**PNG1, Peptide-N(4)-(N-acetyl-beta-glucosaminyl)asparagine amidase, Arabidopsis thaliana**

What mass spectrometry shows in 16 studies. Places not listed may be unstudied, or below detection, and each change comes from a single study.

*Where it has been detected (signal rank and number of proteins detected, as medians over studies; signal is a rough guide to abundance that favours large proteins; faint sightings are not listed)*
* seedling	rank 2700 of 5800 (5 studies, 960 to 3700)
* cell suspension culture	rank 3100 of 4800 (1 study)
* root	rank 4100 of 7600 (3 studies, 1700 to 4700)
* seed	rank 5000 of 7800 (1 study)

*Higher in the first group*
* pNHP1 line vs wild type — leaves of 28-day-old Arabidopsis thaliana plants — 3.3× (n=3)
* pNHP2 line vs wild type — leaves of 28-day-old Arabidopsis thaliana plants — 2.9× (n=3)
* imbibed (48 h) vs freshly harvested seeds, polysomal fraction — seeds of Arabidopsis thaliana accession Col-0 — 3× (n=3)
* snap33-1 mutant vs wild type — 12-day-old Arabidopsis thaliana seedlings — 2.7× (n=3)
* nitrogen starvation vs control with nitrogen, in atg7 knockout — Arabidopsis thaliana plants — 2.2× (n=4)
* nitrogen starvation vs control with nitrogen, in atg8 nine-gene mutant — Arabidopsis thaliana plants — 2× (n=4)

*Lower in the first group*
* carbon starvation vs control with carbon — Arabidopsis thaliana Col-0 plants — 1.7× (n=4)

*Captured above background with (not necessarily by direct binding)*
* YFP-RH3 pull-down vs untransformed control, Pst DC3000 (HopZ1a) inoculated — anti-GFP pull-downs from leaves of adult Arabidopsis thaliana plants inoculated with Pseudomonas syringae pv. tomato DC3000 (HopZ1a) — 3.8× (n=3)

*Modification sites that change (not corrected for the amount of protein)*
* K86 ubiquitination (K-ε-GG) (Q9FGY9): dexamethasone (10 µM, 6 h, VND7 induction) vs mock, in VND7-VP16-GR line — 10-day-old Arabidopsis thaliana seedlings — 1.6× higher (n=4)